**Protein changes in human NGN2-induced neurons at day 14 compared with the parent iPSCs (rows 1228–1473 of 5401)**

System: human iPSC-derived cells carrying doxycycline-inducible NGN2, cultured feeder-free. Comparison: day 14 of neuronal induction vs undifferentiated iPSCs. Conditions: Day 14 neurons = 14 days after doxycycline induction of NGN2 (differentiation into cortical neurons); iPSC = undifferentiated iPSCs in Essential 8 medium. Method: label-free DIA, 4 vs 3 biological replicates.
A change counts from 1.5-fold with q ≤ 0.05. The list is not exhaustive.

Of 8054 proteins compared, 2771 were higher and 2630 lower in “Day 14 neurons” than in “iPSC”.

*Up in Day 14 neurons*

| Symbol | Protein name | Fold | Same direction in | q |
| --- | --- | --- | --- | --- |
| SPHK2 | Sphingosine kinase 2 | 6.9-fold | 4/4 | 2e-09 |
| SCCPDH | Saccharopine dehydrogenase-like oxidoreductase | 6.9-fold | 4/4 | 1e-07 |
| VAMP3 | Vesicle-associated membrane protein 3 | 6.9-fold | 4/4 | 1e-08 |
| HRAS | GTPase HRas | 6.9-fold | 4/4 | 2e-08 |
| MVB12B | Multivesicular body subunit 12B | 6.7-fold | 4/4 | 3e-09 |
| RAP1GAP | Rap1 GTPase-activating protein 1 | 6.7-fold | 4/4 | 8e-08 |
| CLCN6 | H(+)/Cl(-) exchange transporter 6 | 6.7-fold | 4/4 | 7e-11 |
| NGFR | Tumor necrosis factor receptor superfamily member 16 | 6.7-fold | 4/4 | 9e-09 |
| PRKAR2B | cAMP-dependent protein kinase type II-beta regulatory subunit | 6.7-fold | 4/4 | 6e-10 |
| LETMD1 | LETM1 domain-containing protein 1 | 6.7-fold | 4/4 | 2e-09 |
| NSF | Vesicle-fusing ATPase | 6.7-fold | 4/4 | 2e-10 |
| TMX4 | Thioredoxin-related transmembrane protein 4 | 6.6-fold | 4/4 | 3e-09 |
| GSTM2 | Glutathione S-transferase Mu 2 | 6.6-fold | 4/4 | 2e-09 |
| TCAF1 | TRPM8 channel-associated factor 1 | 6.6-fold | 4/4 | 2e-10 |
| SEC11C | Signal peptidase complex catalytic subunit SEC11C | 6.6-fold | 4/4 | 2e-09 |
| GFRA1 | GDNF family receptor alpha-1 | 6.6-fold | 4/4 | 7e-06 |
| AGAP3 | Arf-GAP with GTPase, ANK repeat and PH domain-containing protein 3 | 6.6-fold | 4/4 | 1e-10 |
| SERINC1 | Serine incorporator 1 | 6.6-fold | 4/4 | 6e-10 |
| ABR | Active breakpoint cluster region-related protein | 6.6-fold | 4/4 | 6e-10 |
| CASKIN1 | Caskin-1 | 6.6-fold | 4/4 | 7e-09 |
| EFNB3 | Ephrin-B3 | 6.5-fold | 4/4 | 6e-10 |
| GRK5 | G protein-coupled receptor kinase 5 | 6.5-fold | 4/4 | 6e-10 |
| ATP2B4 | Plasma membrane calcium-transporting ATPase 4 | 6.5-fold | 4/4 | 1e-10 |
| PCDHA4 | Protocadherin alpha-4 | 6.5-fold | 4/4 | 8e-09 |
| GSK3B | Glycogen synthase kinase-3 beta | 6.5-fold | 4/4 | 2e-10 |
| SNX29 | Sorting nexin-29 | 6.5-fold | 4/4 | 1e-08 |
| BSCL2 | Seipin | 6.5-fold | 4/4 | 1e-09 |
| SLC25A20 | Mitochondrial carnitine/acylcarnitine carrier protein | 6.5-fold | 4/4 | 2e-10 |
| REEP6 | Receptor expression-enhancing protein 6 | 6.5-fold | 4/4 | 3e-10 |
| KLC2 | Kinesin light chain 2 | 6.4-fold | 4/4 | 8e-10 |
| ASAP1 | Arf-GAP with SH3 domain, ANK repeat and PH domain-containing protein 1 | 6.4-fold | 4/4 | 2e-09 |
| NBEA | Neurobeachin | 6.4-fold | 4/4 | 2e-10 |
| DTX3 | Probable E3 ubiquitin-protein ligase DTX3 | 6.4-fold | 4/4 | 4e-08 |
| KIF3A | Kinesin-like protein KIF3A | 6.4-fold | 4/4 | 5e-10 |
| DPP4 | Dipeptidyl peptidase 4 | 6.4-fold | 4/4 | 1e-07 |
| ARSA | Arylsulfatase A | 6.3-fold | 4/4 | 1e-09 |
| CLIP2 | CAP-Gly domain-containing linker protein 2 | 6.3-fold | 4/4 | 6e-10 |
| NAAA | N-acylethanolamine-hydrolyzing acid amidase | 6.3-fold | 4/4 | 3e-07 |
| MARK1 | Serine/threonine-protein kinase MARK1 | 6.3-fold | 4/4 | 1e-10 |
| ZEB2 | Zinc finger E-box-binding homeobox 2 | 6.2-fold | 4/4 | 4e-06 |
| GGT7 | Glutathione hydrolase 7 | 6.2-fold | 4/4 | 7e-09 |
| LARP6 | La-related protein 6 | 6.2-fold | 4/4 | 2e-06 |
| KIF5A | Kinesin heavy chain isoform 5A | 6.2-fold | 4/4 | 1e-10 |
| IGSF21 | Immunoglobulin superfamily member 21 | 6.2-fold | 4/4 | 3e-08 |
| GALNT16 | Polypeptide N-acetylgalactosaminyltransferase 16 | 6.2-fold | 4/4 | 3e-08 |
| HDAC5 | Histone deacetylase 5 | 6.2-fold | 4/4 | 3e-06 |
| PGAP1 | GPI inositol-deacylase | 6.2-fold | 4/4 | 1e-08 |
| ASAH1 | Acid ceramidase | 6.1-fold | 4/4 | 7e-11 |
| CLCN5 | H(+)/Cl(-) exchange transporter 5 | 6.1-fold | 4/4 | 2e-06 |
| STMN3 | Stathmin-3 | 6.1-fold | 4/4 | 6e-07 |
| CTIF | CBP80/20-dependent translation initiation factor | 6.1-fold | 4/4 | 8e-10 |
| DDAH2 | Putative hydrolase DDAH2 | 6.1-fold | 4/4 | 1e-09 |
| TMEM65 | Transmembrane protein 65 | 6.1-fold | 4/4 | 7e-09 |
| KIF21A | Kinesin-like protein KIF21A | 6.1-fold | 4/4 | 2e-10 |
| PPM1L | Protein phosphatase 1L | 6.1-fold | 4/4 | 3e-10 |
| DYNLL2 | Dynein light chain 2, cytoplasmic | 6-fold | 4/4 | 3e-06 |
| ENO3 | Beta-enolase | 6-fold | 4/4 | 6e-06 |
| WDR7 | WD repeat-containing protein 7 | 6-fold | 4/4 | 3e-10 |
| SBF1 | Myotubularin-related protein 5 | 6-fold | 4/4 | 2e-10 |
| IFIT5 | Interferon-induced protein with tetratricopeptide repeats 5 | 6-fold | 4/4 | 2e-09 |
| CLSTN3 | Calsyntenin-3 | 6-fold | 4/4 | 8e-08 |
| PPTC7 | Protein phosphatase PTC7 homolog | 6-fold | 4/4 | 5e-06 |
| EPHB2 | Ephrin type-B receptor 2 | 6-fold | 4/4 | 1e-09 |

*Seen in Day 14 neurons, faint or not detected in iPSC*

| Gene | Description | Replicates detected |
| --- | --- | --- |
| CES2 | Cocaine esterase | 4/4 |
| SEMA6D | Semaphorin-6D | 4/4 |
| PROX1 | Prospero homeobox protein 1 | 4/4 |
| GDF11 | Growth/differentiation factor 11 | 4/4 |
| SORCS3 | VPS10 domain-containing receptor SorCS3 | 4/4 |
| NSG2 | Neuronal vesicle trafficking-associated protein 2 | 4/4 |
| NICN1 | Nicolin-1 | 4/4 |
| GAREM2 | GRB2-associated and regulator of MAPK protein 2 | 4/4 |
| ABCA2 | ATP-binding cassette sub-family A member 2 | 4/4 |
| CRPPA | D-ribitol-5-phosphate cytidylyltransferase | 4/4 |
| COCH | Cochlin | 4/4 |
| THBS3 | Thrombospondin-3 | 4/4 |
| TIMP2 | Metalloproteinase inhibitor 2 | 4/4 |
| RNF228 | RING finger protein 228 | 4/4 |
| SORCS1 | VPS10 domain-containing receptor SorCS1 | 4/4 |
| BCL2L2 | Bcl-2-like protein 2 | 4/4 |
| XKR6 | XK-related protein 6 | 4/4 |
| CLK1 | Dual specificity protein kinase CLK1 | 4/4 |
| BACH2 | Transcription regulator protein BACH2 | 4/4 |
| CACNA1H | Voltage-dependent T-type calcium channel subunit alpha-1H | 4/4 |
| UNC45B | Protein unc-45 homolog B | 4/4 |
| CLVS2 | Clavesin-2 | 4/4 |
| CHRD | Chordin | 4/4 |
| ARHGAP33 | Rho GTPase-activating protein 33 | 4/4 |
| SEZ6 | Seizure protein 6 homolog | 4/4 |
| LIN7B | Protein lin-7 homolog B | 4/4 |
| PCDH10 | Protocadherin-10 | 4/4 |
| HECA | Headcase protein homolog | 4/4 |
| CACNA1B | Voltage-dependent N-type calcium channel subunit alpha-1B | 4/4 |
| JAKMIP2 | Janus kinase and microtubule-interacting protein 2 | 4/4 |
| LRRC4C | Leucine-rich repeat-containing protein 4C | 4/4 |
| CCDC92 | Coiled-coil domain-containing protein 92 | 4/4 |
| PLCXD3 | PI-PLC X domain-containing protein 3 | 4/4 |
| LRRC24 | Leucine-rich repeat-containing protein 24 | 4/4 |
| SYT13 | Synaptotagmin-13 | 4/4 |
| SHANK1 | SH3 and multiple ankyrin repeat domains protein 1 | 4/4 |
| KCNB2 | Potassium voltage-gated channel subfamily B member 2 | 4/4 |
| SLC2A13 | Proton myo-inositol cotransporter | 4/4 |
| ZFHX3 | Zinc finger homeobox protein 3 | 4/4 |
| TMOD1 | Tropomodulin-1 | 4/4 |
| BDNF | Neurotrophic factor BDNF precursor form | 4/4 |
| NXPH4 | Neurexophilin-4 | 4/4 |
| AOX1 | Aldehyde oxidase | 4/4 |
| OSCP1 | Protein OSCP1 | 4/4 |
| MAPK8IP1 | C-Jun-amino-terminal kinase-interacting protein 1 | 4/4 |
| HPCA | Neuron-specific calcium-binding protein hippocalcin | 4/4 |
| TENM2 | Teneurin-2 | 4/4 |
| STARD10 | START domain-containing protein 10 | 4/4 |
| GRIK2 | Glutamate receptor ionotropic, kainate 2 | 4/4 |
| HSD17B2 | 17-beta-hydroxysteroid dehydrogenase type 2 | 4/4 |
| MAP3K12 | Mitogen-activated protein kinase kinase kinase 12 | 4/4 |
| ANKRD44 | Serine/threonine-protein phosphatase 6 regulatory ankyrin repeat subunit B | 4/4 |
| GGT5 | Glutathione hydrolase 5 proenzyme | 4/4 |
| PTPRN2 | Receptor-type tyrosine-protein phosphatase N2 | 4/4 |
| MAP2K5 | Dual specificity mitogen-activated protein kinase kinase 5 | 4/4 |
| HSPA1L | Heat shock 70 kDa protein 1-like | 4/4 |
| CARMIL3 | Capping protein, Arp2/3 and myosin-I linker protein 3 | 4/4 |
| ADCY6 | Adenylate cyclase type 6 | 4/4 |
| KCNQ2 | Potassium voltage-gated channel subfamily KQT member 2 | 4/4 |
| PLXNC1 | Plexin-C1 | 4/4 |
| ST6GALNAC5 | Alpha-N-acetylgalactosaminide alpha-2,6-sialyltransferase 5 | 4/4 |
| NAV3 | Neuron navigator 3 | 4/4 |
| NR2F1 | COUP transcription factor 1 | 4/4 |
| BBS1 | BBSome complex member BBS1 | 4/4 |

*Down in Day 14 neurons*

| Gene | Name | Fold | Same direction in | q |
| --- | --- | --- | --- | --- |
| BCCIP | BRCA2 and CDKN1A-interacting protein | 4.5-fold | 4/4 | 1e-09 |
| DUT | Deoxyuridine 5'-triphosphate nucleotidohydrolase, mitochondrial | 4.5-fold | 4/4 | 4e-10 |
| EIF2D | Eukaryotic translation initiation factor 2D | 4.5-fold | 4/4 | 3e-09 |
| CENPK | Centromere protein K | 4.5-fold | 3/3 | 0.0002 |
| TMEM131L | Transmembrane protein 131-like | 4.5-fold | 3/3 | 3e-06 |
| ZIC5 | Zinc finger protein ZIC 5 | 4.5-fold | 4/4 | 1e-08 |
| MGAT1 | Alpha-1,3-mannosyl-glycoprotein 2-beta-N-acetylglucosaminyltransferase | 4.4-fold | 4/4 | 9e-09 |
| ATF7IP | Activating transcription factor 7-interacting protein 1 | 4.4-fold | 4/4 | 4e-08 |
| STAT3 | Signal transducer and activator of transcription 3 | 4.4-fold | 4/4 | 3e-10 |
| SKP2 | S-phase kinase-associated protein 2 | 4.4-fold | 4/4 | 0.0002 |
| HMOX1 | Heme oxygenase 1 | 4.4-fold | 4/4 | 6e-09 |
| MCM3 | DNA replication licensing factor MCM3 | 4.4-fold | 4/4 | 7e-10 |
| MPHOSPH10 | U3 small nucleolar ribonucleoprotein protein MPP10 | 4.4-fold | 4/4 | 5e-10 |
| COL6A2 | Collagen alpha-2(VI) chain | 4.4-fold | 4/4 | 1e-07 |
| MCM2 | DNA replication licensing factor MCM2 | 4.4-fold | 4/4 | 5e-10 |
| PNP | Purine nucleoside phosphorylase | 4.4-fold | 4/4 | 3e-09 |
| OBSL1 | Obscurin-like protein 1 | 4.4-fold | 4/4 | 5e-09 |
| GPRC5B | G-protein coupled receptor family C group 5 member B | 4.4-fold | 4/4 | 4e-09 |
| TONSL | Tonsoku-like protein | 4.4-fold | 4/4 | 3e-08 |
| NDC80 | Kinetochore protein NDC80 homolog | 4.4-fold | 4/4 | 1e-07 |
| WRN | Bifunctional 3'-5' exonuclease/ATP-dependent helicase WRN | 4.3-fold | 3/3 | 6e-06 |
| PI4K2B | Phosphatidylinositol 4-kinase type 2-beta | 4.3-fold | 4/4 | 3e-07 |
| PSME3 | Proteasome activator complex subunit 3 | 4.3-fold | 4/4 | 2e-10 |
| LMCD1 | LIM and cysteine-rich domains protein 1 | 4.3-fold | 4/4 | 9e-07 |
| ZDHHC20 | Palmitoyltransferase ZDHHC20 | 4.3-fold | 2/2 | 3e-05 |
| HNMT | Histamine N-methyltransferase | 4.3-fold | 2/2 | 2e-05 |
| DHX33 | ATP-dependent RNA helicase DHX33 | 4.3-fold | 4/4 | 6e-08 |
| MCM5 | DNA replication licensing factor MCM5 | 4.3-fold | 4/4 | 2e-10 |
| NUP153 | Nuclear pore complex protein Nup153 | 4.3-fold | 4/4 | 9e-10 |
| MDC1 | Mediator of DNA damage checkpoint protein 1 | 4.3-fold | 4/4 | 6e-10 |
| TOM1L1 | TOM1-like protein 1 | 4.3-fold | 4/4 | 7e-07 |
| NAF1 | H/ACA ribonucleoprotein complex non-core subunit NAF1 | 4.3-fold | 3/3 | 2e-07 |
| EEF2K | Eukaryotic elongation factor 2 kinase | 4.3-fold | 4/4 | 2e-08 |
| EPHA2 | Ephrin type-A receptor 2 | 4.3-fold | 4/4 | 1e-08 |
| SRPK1 | SRSF protein kinase 1 | 4.2-fold | 4/4 | 2e-09 |
| SEC24D | Protein transport protein Sec24D | 4.2-fold | 4/4 | 7e-09 |
| CPT1A | Carnitine O-palmitoyltransferase 1, liver isoform | 4.2-fold | 4/4 | 6e-09 |
| HK2 | Hexokinase-2 | 4.2-fold | 4/4 | 6e-09 |
| PTPRZ1 | Receptor-type tyrosine-protein phosphatase zeta | 4.2-fold | 4/4 | 3e-06 |
| NUF2 | Kinetochore protein Nuf2 | 4.2-fold | 4/4 | 2e-08 |
| WDR43 | WD repeat-containing protein 43 | 4.2-fold | 4/4 | 1e-09 |
| GINS3 | DNA replication complex GINS protein PSF3 | 4.2-fold | 4/4 | 5e-09 |
| SPECC1 | Cytospin-B | 4.2-fold | 4/4 | 9e-08 |
| NSD1 | Histone-lysine N-methyltransferase, H3 lysine-36 specific | 4.2-fold | 4/4 | 1e-09 |
| ELL | RNA polymerase II elongation factor ELL | 4.2-fold | 4/4 | 8e-08 |
| ARHGEF16 | Rho guanine nucleotide exchange factor 16 | 4.2-fold | 2/2 | 2e-06 |
| CIP2A | Protein CIP2A | 4.2-fold | 4/4 | 2e-08 |
| MCM4 | DNA replication licensing factor MCM4 | 4.2-fold | 4/4 | 9e-10 |
| TERF1 | Telomeric repeat-binding factor 1 | 4.2-fold | 4/4 | 2e-08 |
| ACTN1 | Alpha-actinin-1 | 4.2-fold | 4/4 | 2e-10 |
| PMS1 | PMS1 protein homolog 1 | 4.2-fold | 4/4 | 2e-08 |
| RPLP1 | Large ribosomal subunit protein P1 | 4.1-fold | 4/4 | 2e-08 |
| ESF1 | ESF1 homolog | 4.1-fold | 4/4 | 8e-09 |
| KRI1 | Protein KRI1 homolog | 4.1-fold | 4/4 | 1e-06 |
| DHPS | Deoxyhypusine synthase | 4.1-fold | 4/4 | 2e-08 |
| CHTF18 | Chromosome transmission fidelity protein 18 homolog | 4.1-fold | 4/4 | 2e-06 |
| GINS4 | DNA replication complex GINS protein SLD5 | 4.1-fold | 4/4 | 3e-09 |
| PDLIM5 | PDZ and LIM domain protein 5 | 4.1-fold | 4/4 | 2e-08 |
| KDM2A | Lysine-specific demethylase 2A | 4.1-fold | 4/4 | 6e-09 |
| G3BP1 | Ras GTPase-activating protein-binding protein 1 | 4.1-fold | 4/4 | 1e-09 |
| CDK7 | Cyclin-dependent kinase 7 | 4.1-fold | 4/4 | 2e-07 |
| NACC1 | Nucleus accumbens-associated protein 1 | 4.1-fold | 4/4 | 2e-10 |
| MCL1 | Induced myeloid leukemia cell differentiation protein Mcl-1 | 4.1-fold | 4/4 | 2e-06 |
| TIMELESS | Protein timeless homolog | 4.1-fold | 4/4 | 6e-07 |

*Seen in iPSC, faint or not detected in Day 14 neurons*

| Gene name | Protein name | Replicates detected |
| --- | --- | --- |
| C15orf39 | Uncharacterized protein C15orf39 | 3/3 |
| HELB | DNA helicase B | 3/3 |
| TSHZ3 | Teashirt homolog 3 | 3/3 |
| TMEM39A | Transmembrane protein 39A | 3/3 |
| CDT1 | DNA replication factor Cdt1 | 3/3 |
| RAB42 | Ras-related protein Rab-42 | 3/3 |
| MAP3K21 | Mitogen-activated protein kinase kinase kinase 21 | 3/3 |
| PLCG2 | 1-phosphatidylinositol 4,5-bisphosphate phosphodiesterase gamma-2 | 3/3 |
| GPBP1 | Vasculin | 3/3 |
| CTSK | Cathepsin K | 3/3 |
| RHBDF1 | Inactive rhomboid protein 1 | 3/3 |
| ANKRD27 | Ankyrin repeat domain-containing protein 27 | 3/3 |
| CCNF | Cyclin-F | 3/3 |
| CARD10 | Caspase recruitment domain-containing protein 10 | 3/3 |
| LCP1 | Plastin-2 | 3/3 |
| MED26 | Mediator of RNA polymerase II transcription subunit 26 | 3/3 |
| HAPLN3 | Hyaluronan and proteoglycan link protein 3 | 3/3 |
| CPAP | Centrosomal P4.1-associated protein | 3/3 |
| PATJ | InaD-like protein | 3/3 |
| ZNF335 | Zinc finger protein 335 | 3/3 |
| CASP8AP2 | CASP8-associated protein 2 | 3/3 |
| MTMR8 | Phosphatidylinositol-3,5-bisphosphate 3-phosphatase MTMR8 | 3/3 |
| HASPIN | Serine/threonine-protein kinase haspin | 3/3 |
| TUBD1 | Tubulin delta chain | 3/3 |
| PCED1B | PC-esterase domain-containing protein 1B | 3/3 |
| GABRA5 | Gamma-aminobutyric acid receptor subunit alpha-5 | 3/3 |
| MAST2 | Microtubule-associated serine/threonine-protein kinase 2 | 3/3 |
| RASGRF2 | Ras-specific guanine nucleotide-releasing factor 2 | 3/3 |
| ZNF552 | Zinc finger protein 552 | 3/3 |
| CCDC18 | Coiled-coil domain-containing protein 18 | 3/3 |
| P3H2 | Prolyl 3-hydroxylase 2 | 3/3 |
| RTEL1 | Regulator of telomere elongation helicase 1 | 3/3 |
| ERBB3 | Receptor tyrosine-protein kinase erbB-3 | 3/3 |
| TRAF5 | TNF receptor-associated factor 5 | 3/3 |
| CENPO | Centromere protein O | 3/3 |
| CDC14C/CDC14B | Dual specificity protein phosphatase CDC14C | 3/3 |
| ZBTB1 | Zinc finger and BTB domain-containing protein 1 | 3/3 |
| RFLNA | Refilin-A | 3/3 |
| ZNF595 | Zinc finger protein 595 | 3/3 |
| IRX4 | Iroquois-class homeodomain protein IRX-4 | 3/3 |
| UPF3A | Regulator of nonsense transcripts 3A | 3/3 |
| ELOVL1 | Very long chain fatty acid elongase 1 | 3/3 |
| CCDC28A | Coiled-coil domain-containing protein 28A | 3/3 |
| SLC2A4 | Solute carrier family 2, facilitated glucose transporter member 4 | 3/3 |
| FBN1 | Fibrillin-1 | 3/3 |
| STOM | Stomatin | 3/3 |
| AKNA | Microtubule organization protein AKNA | 3/3 |
| ITGB3BP | Centromere protein R | 3/3 |
| GEN1 | Flap endonuclease GEN homolog 1 | 3/3 |
| GLI1 | Zinc finger protein GLI1 | 3/3 |
| NCOA4 | Nuclear receptor coactivator 4 | 3/3 |
| ADPRH | ADP-ribosylhydrolase ARH1 | 3/3 |
| AEN | Apoptosis-enhancing nuclease | 3/3 |
| MPHOSPH9 | M-phase phosphoprotein 9 | 3/3 |
| ODAD2 | Outer dynein arm-docking complex subunit 2 | 3/3 |